# Rhodotorula toruloides RHTO_02564 – Multifunctional tryptophan biosynthesis protein

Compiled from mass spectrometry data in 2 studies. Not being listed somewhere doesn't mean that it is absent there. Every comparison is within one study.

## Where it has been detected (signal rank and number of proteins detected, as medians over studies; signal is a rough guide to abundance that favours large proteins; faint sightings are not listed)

• cultured cells; #840 of 3000 (2 studies, 570 to 1100)

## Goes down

• Rhodotorula toruloides cells grown on xylose in batch bioreactors; 120 h stationary phase vs 48 h exponential phase: 2-fold (n=3)
• Rhodotorula toruloides cells grown on xylose in batch bioreactors; 168 h late stationary phase vs 48 h exponential phase: 2.1-fold (n=3)